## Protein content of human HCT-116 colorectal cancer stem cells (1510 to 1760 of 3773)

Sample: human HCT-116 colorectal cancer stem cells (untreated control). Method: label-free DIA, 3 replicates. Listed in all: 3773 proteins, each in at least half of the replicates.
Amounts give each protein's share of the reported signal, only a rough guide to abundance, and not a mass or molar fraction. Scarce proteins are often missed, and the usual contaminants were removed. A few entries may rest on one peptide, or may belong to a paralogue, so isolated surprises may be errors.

| rank | symbol | description | share (ppm) | seen in |
| --- | --- | --- | --- | --- |
| 1510 | GMPPA | Mannose-1-phosphate guanylyltransferase regulatory subunit alpha | 87 | 3/3 |
| 1511 | GDA | Guanine deaminase | 87 | 3/3 |
| 1512 | DDAH1 | N(G),N(G)-dimethylarginine dimethylaminohydrolase 1 | 87 | 3/3 |
| 1513 | RTF1 | RNA polymerase-associated protein RTF1 homolog | 86 | 3/3 |
| 1514 | NOC2L | Nucleolar complex protein 2 homolog | 86 | 3/3 |
| 1515 | WDR74 | WD repeat-containing protein 74 | 86 | 3/3 |
| 1516 | VAMP3 | Vesicle-associated membrane protein 3 | 86 | 3/3 |
| 1517 | DPM1 | Dolichol-phosphate mannosyltransferase subunit 1 | 86 | 3/3 |
| 1518 | MCMBP | Mini-chromosome maintenance complex-binding protein | 86 | 3/3 |
| 1519 | FOSL1 | Fos-related antigen 1 | 86 | 3/3 |
| 1520 | CUL4B | Cullin-4B | 86 | 3/3 |
| 1521 | KIF23 | Kinesin-like protein KIF23 | 86 | 3/3 |
| 1522 | BARGIN/SH3BP1 | Bargin | 86 | 3/3 |
| 1523 | QSOX1 | Sulfhydryl oxidase 1 | 86 | 3/3 |
| 1524 | MRPL11 | Large ribosomal subunit protein uL11m | 86 | 3/3 |
| 1525 | PCYOX1 | Prenylcysteine oxidase 1 | 86 | 3/3 |
| 1526 | NUMA1 | Nuclear mitotic apparatus protein 1 | 86 | 3/3 |
| 1527 | HPRT1 | Hypoxanthine-guanine phosphoribosyltransferase | 86 | 3/3 |
| 1528 | COX7A2L | Cytochrome c oxidase subunit 7A2-like, mitochondrial | 86 | 3/3 |
| 1529 | MRPS15 | Small ribosomal subunit protein uS15m | 85 | 3/3 |
| 1530 | UTP18 | U3 small nucleolar RNA-associated protein 18 homolog | 85 | 3/3 |
| 1531 | NDUFAF2 | NADH dehydrogenase [ubiquinone] 1 alpha subcomplex assembly factor 2 | 85 | 3/3 |
| 1532 | TSTD1 | Thiosulfate:glutathione sulfurtransferase | 85 | 3/3 |
| 1533 | PPP1R12A | Protein phosphatase 1 regulatory subunit 12A | 85 | 3/3 |
| 1534 | PTGR2 | Prostaglandin reductase 2 | 85 | 3/3 |
| 1535 | ARGLU1 | Arginine and glutamate-rich protein 1 | 85 | 3/3 |
| 1536 | PRPF4 | U4/U6 small nuclear ribonucleoprotein Prp4 | 85 | 3/3 |
| 1537 | TSR1 | Pre-rRNA-processing protein TSR1 homolog | 85 | 3/3 |
| 1538 | POLDIP3 | Polymerase delta-interacting protein 3 | 85 | 3/3 |
| 1539 | UBLCP1 | Ubiquitin-like domain-containing CTD phosphatase 1 | 85 | 3/3 |
| 1540 | RIDA | 2-iminobutanoate/2-iminopropanoate deaminase | 84 | 3/3 |
| 1541 | PSMD9 | 26S proteasome non-ATPase regulatory subunit 9 | 84 | 3/3 |
| 1542 | TBC1D4 | TBC1 domain family member 4 | 84 | 3/3 |
| 1543 | SHANK2 | SH3 and multiple ankyrin repeat domains protein 2 | 84 | 3/3 |
| 1544 | FAM136A | Protein FAM136A | 84 | 3/3 |
| 1545 | DHX30 | ATP-dependent RNA helicase DHX30 | 84 | 3/3 |
| 1546 | NCAPD2 | Condensin complex subunit 1 | 84 | 3/3 |
| 1547 | COX6B1 | Cytochrome c oxidase subunit 6B1 | 84 | 3/3 |
| 1548 | ELOC | Elongin-C | 84 | 3/3 |
| 1549 | COPS5 | COP9 signalosome complex subunit 5 | 84 | 3/3 |
| 1550 | IMP4 | U3 small nucleolar ribonucleoprotein protein IMP4 | 84 | 3/3 |
| 1551 | NOP53 | Ribosome biogenesis protein NOP53 | 84 | 3/3 |
| 1552 | MPST | 3-mercaptopyruvate sulfurtransferase | 84 | 3/3 |
| 1553 | PAPOLA | Poly(A) polymerase alpha | 84 | 3/3 |
| 1554 | TFAM | Transcription factor A, mitochondrial | 83 | 3/3 |
| 1555 | C4BPA | C4b-binding protein alpha chain | 83 | 3/3 |
| 1556 | FAM120A | Constitutive coactivator of PPAR-gamma-like protein 1 | 83 | 3/3 |
| 1557 | SMC4 | Structural maintenance of chromosomes protein 4 | 83 | 3/3 |
| 1558 | DCAF13 | DDB1- and CUL4-associated factor 13 | 83 | 3/3 |
| 1559 | IGF2R | Cation-independent mannose-6-phosphate receptor | 83 | 3/3 |
| 1560 | NACC1 | Nucleus accumbens-associated protein 1 | 83 | 3/3 |
| 1561 | DCTN1 | Dynactin subunit 1 | 83 | 3/3 |
| 1562 | MRM3 | rRNA methyltransferase 3, mitochondrial | 83 | 3/3 |
| 1563 | PSPC1 | Paraspeckle component 1 | 83 | 3/3 |
| 1564 | SMU1 | WD40 repeat-containing protein SMU1 | 83 | 3/3 |
| 1565 | TOMM70 | Mitochondrial import receptor subunit TOM70 | 83 | 3/3 |
| 1566 | CNPY3 | Protein canopy homolog 3 | 83 | 3/3 |
| 1567 | NDUFB4 | NADH dehydrogenase [ubiquinone] 1 beta subcomplex subunit 4 | 82 | 3/3 |
| 1568 | SRM | Spermidine synthase | 82 | 3/3 |
| 1569 | NUP35 | Nucleoporin NUP35 | 82 | 3/3 |
| 1570 | NUP85 | Nuclear pore complex protein Nup85 | 82 | 3/3 |
| 1571 | MYO1B | Unconventional myosin-Ib | 82 | 3/3 |
| 1572 | TOP2A | DNA topoisomerase 2-alpha | 82 | 3/3 |
| 1573 | MYO6 | Unconventional myosin-VI | 82 | 3/3 |
| 1574 | DYNC1LI2 | Cytoplasmic dynein 1 light intermediate chain 2 | 82 | 3/3 |
| 1575 | SMN1 | Survival motor neuron protein | 82 | 3/3 |
| 1576 | RBM28 | RNA-binding protein 28 | 82 | 3/3 |
| 1577 | AGFG1 | Arf-GAP domain and FG repeat-containing protein 1 | 82 | 3/3 |
| 1578 | WRNIP1 | ATPase WRNIP1 | 82 | 3/3 |
| 1579 | ATP9A | Probable phospholipid-transporting ATPase IIA | 82 | 3/3 |
| 1580 | EDC4 | Enhancer of mRNA-decapping protein 4 | 81 | 3/3 |
| 1581 | LAMTOR1 | Ragulator complex protein LAMTOR1 | 81 | 3/3 |
| 1582 | ERG28 | Ergosterol biosynthetic protein 28 homolog | 81 | 3/3 |
| 1583 | HNRNPH2 | Heterogeneous nuclear ribonucleoprotein H2 | 81 | 3/3 |
| 1584 | ZC3H15 | Zinc finger CCCH domain-containing protein 15 | 81 | 3/3 |
| 1585 | LUC7L3 | Luc7-like protein 3 | 81 | 3/3 |
| 1586 | SPINT1 | Kunitz-type protease inhibitor 1 | 81 | 3/3 |
| 1587 | RNPS1 | RNA-binding protein with serine-rich domain 1 | 81 | 3/3 |
| 1588 | CALU | Calumenin | 81 | 3/3 |
| 1589 | PTPN11 | Tyrosine-protein phosphatase non-receptor type 11 | 81 | 3/3 |
| 1590 | NUDT21 | Cleavage and polyadenylation specificity factor subunit 5 | 81 | 3/3 |
| 1591 | GPKOW | G-patch domain and KOW motifs-containing protein | 81 | 3/3 |
| 1592 | NDUFA13 | NADH dehydrogenase [ubiquinone] 1 alpha subcomplex subunit 13 | 81 | 3/3 |
| 1593 | NDUFA10 | NADH dehydrogenase [ubiquinone] 1 alpha subcomplex subunit 10, mitochondrial | 81 | 3/3 |
| 1594 | MYH14 | Myosin-14 | 81 | 3/3 |
| 1595 | OXCT1 | Succinyl-CoA:3-ketoacid coenzyme A transferase 1, mitochondrial | 81 | 3/3 |
| 1596 | DNAJB11 | DnaJ homolog subfamily B member 11 | 80 | 3/3 |
| 1597 | PFDN6 | Prefoldin subunit 6 | 80 | 3/3 |
| 1598 | TBL3 | Transducin beta-like protein 3 | 80 | 3/3 |
| 1599 | GEMIN5 | Gem-associated protein 5 | 80 | 3/3 |
| 1600 | MRPL45 | Large ribosomal subunit protein mL45 | 80 | 3/3 |
| 1601 | BTF3 | Transcription factor BTF3 | 80 | 3/3 |
| 1602 | SERPINB5 | Serpin B5 | 80 | 3/3 |
| 1603 | SGPL1 | Sphingosine-1-phosphate lyase 1 | 80 | 3/3 |
| 1604 | NUP37 | Nucleoporin Nup37 | 80 | 3/3 |
| 1605 | ILKAP | Integrin-linked kinase-associated serine/threonine phosphatase 2C | 80 | 3/3 |
| 1606 | TDRD7 | Tudor domain-containing protein 7 | 80 | 3/3 |
| 1607 | XPNPEP1 | Xaa-Pro aminopeptidase 1 | 80 | 3/3 |
| 1608 | ADSL | Adenylosuccinate lyase | 80 | 3/3 |
| 1609 | AAAS | Aladin | 80 | 3/3 |
| 1610 | LHPP | Phospholysine phosphohistidine inorganic pyrophosphate phosphatase | 80 | 3/3 |
| 1611 | TOMM6 | Mitochondrial import receptor subunit TOM6 homolog | 80 | 3/3 |
| 1612 | NUP188 | Nucleoporin NUP188 | 80 | 3/3 |
| 1613 | LAMB3 | Laminin subunit beta-3 | 79 | 3/3 |
| 1614 | SAR1A | Small COPII coat GTPase SAR1A | 79 | 3/3 |
| 1615 | SRP54 | Signal recognition particle subunit SRP54 | 79 | 3/3 |
| 1616 | PRKAR2A | cAMP-dependent protein kinase type II-alpha regulatory subunit | 79 | 3/3 |
| 1617 | SLC12A2 | Solute carrier family 12 member 2 | 79 | 3/3 |
| 1618 | ATXN10 | Ataxin-10 | 79 | 3/3 |
| 1619 | PAXX | Protein PAXX | 79 | 3/3 |
| 1620 | PFKFB4 | 6-phosphofructo-2-kinase/fructose-2,6-bisphosphatase 4 | 79 | 3/3 |
| 1621 | NPLOC4 | Nuclear protein localization protein 4 homolog | 79 | 3/3 |
| 1622 | WDR43 | WD repeat-containing protein 43 | 79 | 3/3 |
| 1623 | RFC5 | Replication factor C subunit 5 | 79 | 3/3 |
| 1624 | DHPS | Deoxyhypusine synthase | 79 | 3/3 |
| 1625 | ZFP36L1 | mRNA decay activator protein ZFP36L1 | 79 | 3/3 |
| 1626 | UBXN1 | UBX domain-containing protein 1 | 79 | 3/3 |
| 1627 | PLOD2 | Procollagen-lysine,2-oxoglutarate 5-dioxygenase 2 | 79 | 3/3 |
| 1628 | NUDCD2 | NudC domain-containing protein 2 | 79 | 3/3 |
| 1629 | DYNC1LI1 | Cytoplasmic dynein 1 light intermediate chain 1 | 79 | 3/3 |
| 1630 | PPFIA1 | Liprin-alpha-1 | 79 | 3/3 |
| 1631 | NOL3 | Nucleolar protein 3 | 79 | 3/3 |
| 1632 | CRK | Adapter molecule crk | 79 | 3/3 |
| 1633 | NCSTN | Nicastrin | 79 | 3/3 |
| 1634 | S100A10 | Protein S100-A10 | 78 | 3/3 |
| 1635 | APOO | MICOS complex subunit MIC26 | 78 | 3/3 |
| 1636 | ERI3 | ERI1 exoribonuclease 3 | 78 | 3/3 |
| 1637 | RAB11FIP1 | Rab11 family-interacting protein 1 | 78 | 3/3 |
| 1638 | ACADSB | Short/branched chain specific acyl-CoA dehydrogenase, mitochondrial | 78 | 3/3 |
| 1639 | ARL2 | ADP-ribosylation factor-like protein 2 | 78 | 3/3 |
| 1640 | OSBP | Oxysterol-binding protein 1 | 78 | 3/3 |
| 1641 | ERLIN1 | Erlin-1 | 78 | 3/3 |
| 1642 | PBDC1 | Protein PBDC1 | 78 | 3/3 |
| 1643 | PITPNB | Phosphatidylinositol transfer protein beta isoform | 78 | 3/3 |
| 1644 | DYNC1I2 | Cytoplasmic dynein 1 intermediate chain 2 | 78 | 3/3 |
| 1645 | WDR55 | WD repeat-containing protein 55 | 78 | 3/3 |
| 1646 | MTCH2 | Mitochondrial carrier homolog 2 | 78 | 3/3 |
| 1647 | YTHDF2 | YTH domain-containing family protein 2 | 78 | 3/3 |
| 1648 | VMA21 | Vacuolar ATPase assembly integral membrane protein VMA21 | 78 | 3/3 |
| 1649 | ECH1 | Delta(3,5)-Delta(2,4)-dienoyl-CoA isomerase, mitochondrial | 77 | 3/3 |
| 1650 | SPTLC1 | Serine palmitoyltransferase 1 | 77 | 3/3 |
| 1651 | HEBP1 | Heme-binding protein 1 | 77 | 3/3 |
| 1652 | PACSIN2 | Protein kinase C and casein kinase substrate in neurons protein 2 | 77 | 3/3 |
| 1653 | ABCD3 | ATP-binding cassette sub-family D member 3 | 77 | 3/3 |
| 1654 | DRG1 | Developmentally-regulated GTP-binding protein 1 | 77 | 3/3 |
| 1655 | PFKM | ATP-dependent 6-phosphofructokinase, muscle type | 77 | 3/3 |
| 1656 | SAMHD1 | Deoxynucleoside triphosphate triphosphohydrolase SAMHD1 | 77 | 3/3 |
| 1657 | TSPO | Translocator protein | 77 | 3/3 |
| 1658 | EXOC7 | Exocyst complex component 7 | 77 | 3/3 |
| 1659 | ARHGAP1 | Rho GTPase-activating protein 1 | 77 | 3/3 |
| 1660 | MTO1 | 5-taurinomethyluridine-[tRNA] synthase subunit MTO1, mitochondrial | 77 | 3/3 |
| 1661 | STXBP2 | Syntaxin-binding protein 2 | 77 | 3/3 |
| 1662 | FIP1L1 | Pre-mRNA 3'-end-processing factor FIP1 | 77 | 3/3 |
| 1663 | DUSP3 | Dual specificity protein phosphatase 3 | 77 | 3/3 |
| 1664 | DIS3 | Exosome complex exonuclease RRP44 | 77 | 3/3 |
| 1665 | CIAPIN1 | Anamorsin | 77 | 3/3 |
| 1666 | B2M | Beta-2-microglobulin | 76 | 3/3 |
| 1667 | PUM1 | Pumilio homolog 1 | 76 | 3/3 |
| 1668 | RRP1B | Ribosomal RNA processing protein 1 homolog B | 76 | 3/3 |
| 1669 | KPNA3 | Importin subunit alpha-4 | 76 | 3/3 |
| 1670 | ACTA2/ACTG2/ACTC1 | Actin, aortic smooth muscle | 76 | 3/3 |
| 1671 | SNRNP40 | U5 small nuclear ribonucleoprotein 40 kDa protein | 76 | 3/3 |
| 1672 | AHCYL1 | S-adenosylhomocysteine hydrolase-like protein 1 | 76 | 3/3 |
| 1673 | CUTC | Copper homeostasis protein cutC homolog | 76 | 3/3 |
| 1674 | MOB4 | MOB-like protein phocein | 76 | 3/3 |
| 1675 | MYH10 | Myosin-10 | 75 | 3/3 |
| 1676 | TJP1 | Tight junction protein 1 | 75 | 3/3 |
| 1677 | PTPN6 | Tyrosine-protein phosphatase non-receptor type 6 | 75 | 3/3 |
| 1678 | BCAS2 | Pre-mRNA-splicing factor SPF27 | 75 | 3/3 |
| 1679 | PAIP1 | Polyadenylate-binding protein-interacting protein 1 | 75 | 3/3 |
| 1680 | NDUFS8 | NADH dehydrogenase [ubiquinone] iron-sulfur protein 8, mitochondrial | 75 | 3/3 |
| 1681 | CPSF1 | Cleavage and polyadenylation specificity factor subunit 1 | 75 | 3/3 |
| 1682 | PPP5C | Serine/threonine-protein phosphatase 5 | 75 | 3/3 |
| 1683 | GAMT | Guanidinoacetate N-methyltransferase | 75 | 3/3 |
| 1684 | VPS4A | Vacuolar protein sorting-associated protein 4A | 75 | 3/3 |
| 1685 | RANBP2 | E3 SUMO-protein ligase RanBP2 | 75 | 3/3 |
| 1686 | RALB | Ras-related protein Ral-B | 75 | 3/3 |
| 1687 | AP3M1 | AP-3 complex subunit mu-1 | 75 | 3/3 |
| 1688 | LSM7 | U6 snRNA-associated Sm-like protein LSm7 | 75 | 3/3 |
| 1689 | NUP54 | Nucleoporin p54 | 75 | 3/3 |
| 1690 | SMARCC2 | SWI/SNF complex subunit SMARCC2 | 75 | 3/3 |
| 1691 | ELP3 | Elongator complex protein 3 | 75 | 3/3 |
| 1692 | GGCT | Gamma-glutamylcyclotransferase | 75 | 3/3 |
| 1693 | AUH | Methylglutaconyl-CoA hydratase, mitochondrial | 75 | 3/3 |
| 1694 | IST1 | IST1 homolog | 75 | 3/3 |
| 1695 | EML4 | Echinoderm microtubule-associated protein-like 4 | 75 | 3/3 |
| 1696 | LSM2 | U6 snRNA-associated Sm-like protein LSm2 | 75 | 2/3 |
| 1697 | WARS1 | Tryptophan--tRNA ligase, cytoplasmic | 74 | 3/3 |
| 1698 | GTSF1 | Gametocyte-specific factor 1 | 74 | 3/3 |
| 1699 | GINS1 | DNA replication complex GINS protein PSF1 | 74 | 3/3 |
| 1700 | TST | Thiosulfate sulfurtransferase | 74 | 3/3 |
| 1701 | BAIAP2 | BAR/IMD domain-containing adapter protein 2 | 74 | 3/3 |
| 1702 | ASF1B/ASF1A | Histone chaperone ASF1B | 74 | 3/3 |
| 1703 | MRPS5 | Small ribosomal subunit protein uS5m | 74 | 3/3 |
| 1704 | DCUN1D1 | DCN1-like protein 1 | 74 | 3/3 |
| 1705 | AGPS | Alkyldihydroxyacetonephosphate synthase, peroxisomal | 74 | 3/3 |
| 1706 | KDM3A | Lysine-specific demethylase 3A | 74 | 3/3 |
| 1707 | HTRA2 | Serine protease HTRA2, mitochondrial | 74 | 3/3 |
| 1708 | DDRGK1 | DDRGK domain-containing protein 1 | 74 | 3/3 |
| 1709 | ATP6V0A1 | V-type proton ATPase 116 kDa subunit a 1 | 74 | 3/3 |
| 1710 | STK38L | Serine/threonine-protein kinase 38-like | 73 | 3/3 |
| 1711 | NAA10 | N-alpha-acetyltransferase 10 | 73 | 3/3 |
| 1712 | CDC5L | Cell division cycle 5-like protein | 73 | 3/3 |
| 1713 | ESRP1 | Epithelial splicing regulatory protein 1 | 73 | 3/3 |
| 1714 | CTSA | Lysosomal protective protein | 73 | 3/3 |
| 1715 | TSG101 | Tumor susceptibility gene 101 protein | 73 | 3/3 |
| 1716 | EGLN1 | Egl nine homolog 1 | 73 | 3/3 |
| 1717 | HIBADH | 3-hydroxyisobutyrate dehydrogenase, mitochondrial | 73 | 3/3 |
| 1718 | PPIE | Peptidyl-prolyl cis-trans isomerase E | 73 | 3/3 |
| 1719 | NCAPH | Condensin complex subunit 2 | 73 | 3/3 |
| 1720 | SEPTIN10 | Septin-10 | 73 | 3/3 |
| 1721 | RPA3 | Replication protein A 14 kDa subunit | 73 | 3/3 |
| 1722 | UTP3 | Something about silencing protein 10 | 73 | 3/3 |
| 1723 | GNG12 | Guanine nucleotide-binding protein G(I)/G(S)/G(O) subunit gamma-12 | 73 | 3/3 |
| 1724 | PCK2 | Phosphoenolpyruvate carboxykinase [GTP], mitochondrial | 73 | 3/3 |
| 1725 | CNN2 | Calponin-2 | 73 | 3/3 |
| 1726 | ACAT2 | Acetyl-CoA acetyltransferase, cytosolic | 73 | 3/3 |
| 1727 | NGDN | Neuroguidin | 73 | 3/3 |
| 1728 | XPO5 | Exportin-5 | 73 | 3/3 |
| 1729 | RAB14 | Ras-related protein Rab-14 | 73 | 3/3 |
| 1730 | CHMP2B | Charged multivesicular body protein 2b | 73 | 3/3 |
| 1731 | SMC2 | Structural maintenance of chromosomes protein 2 | 73 | 3/3 |
| 1732 | RECQL | ATP-dependent DNA helicase Q1 | 73 | 3/3 |
| 1733 | RTRAF | RNA transcription, translation and transport factor protein | 73 | 3/3 |
| 1734 | RIN1 | Ras and Rab interactor 1 | 72 | 3/3 |
| 1735 | ADAM9 | Disintegrin and metalloproteinase domain-containing protein 9 | 72 | 3/3 |
| 1736 | PKLR | Pyruvate kinase PKLR | 72 | 2/3 |
| 1737 | DNAJC2 | DnaJ homolog subfamily C member 2 | 72 | 3/3 |
| 1738 | MAPT | Microtubule-associated protein tau | 72 | 3/3 |
| 1739 | UFL1 | E3 UFM1-protein ligase 1 | 72 | 3/3 |
| 1740 | PLEK2 | Pleckstrin-2 | 72 | 3/3 |
| 1741 | CSTB | Cystatin-B | 72 | 3/3 |
| 1742 | PDP1 | [Pyruvate dehydrogenase [acetyl-transferring]]-phosphatase 1, mitochondrial | 72 | 3/3 |
| 1743 | CARM1 | Histone-arginine methyltransferase CARM1 | 72 | 3/3 |
| 1744 | TUBB2A | Tubulin beta-2A chain | 72 | 3/3 |
| 1745 | NLE1 | Notchless protein homolog 1 | 72 | 3/3 |
| 1746 | ALKBH5 | RNA demethylase ALKBH5 | 71 | 3/3 |
| 1747 | H2AC4/H2AC25 | Histone H2A type 1-B/E | 71 | 3/3 |
| 1748 | NOM1 | Nucleolar MIF4G domain-containing protein 1 | 71 | 3/3 |
| 1749 | DERL1 | Derlin-1 | 71 | 3/3 |
| 1750 | LARS2 | Leucine--tRNA ligase, mitochondrial | 71 | 3/3 |
| 1751 | NDUFA8 | NADH dehydrogenase [ubiquinone] 1 alpha subcomplex subunit 8 | 71 | 3/3 |
| 1752 | NIFK | MKI67 FHA domain-interacting nucleolar phosphoprotein | 71 | 3/3 |
| 1753 | BPNT1 | 3'(2'),5'-bisphosphate nucleotidase 1 | 71 | 3/3 |
| 1754 | NXN | Nucleoredoxin | 71 | 3/3 |
| 1755 | FKBP5 | Peptidyl-prolyl cis-trans isomerase FKBP5 | 71 | 3/3 |
| 1756 | RFC3 | Replication factor C subunit 3 | 71 | 3/3 |
| 1757 | NEMF | Ribosome quality control complex subunit NEMF | 71 | 3/3 |
| 1758 | SUCLG2 | Succinate--CoA ligase [GDP-forming] subunit beta, mitochondrial | 71 | 3/3 |
| 1759 | SELENOH | Selenoprotein H | 70 | 3/3 |
| 1760 | COMT | Catechol O-methyltransferase | 70 | 3/3 |